# CDC39 CCR4-NOT core subunit, Candida albicans [A0A1D8PQD2]

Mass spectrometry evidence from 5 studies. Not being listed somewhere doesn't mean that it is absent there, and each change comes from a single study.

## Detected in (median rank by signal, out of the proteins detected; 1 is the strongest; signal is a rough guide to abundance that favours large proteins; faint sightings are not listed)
cultured cells; rank 1300 of 3600 (3 studies, 1200 to 1600)
bone marrow-derived macrophages (Mus musculus with Candida albicans); rank 3300 of 9300 (1 study)

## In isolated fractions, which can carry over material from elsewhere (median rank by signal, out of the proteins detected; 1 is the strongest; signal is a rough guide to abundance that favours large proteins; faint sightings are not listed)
cultured cells, mitochondria; rank 440 of 2000 (1 study)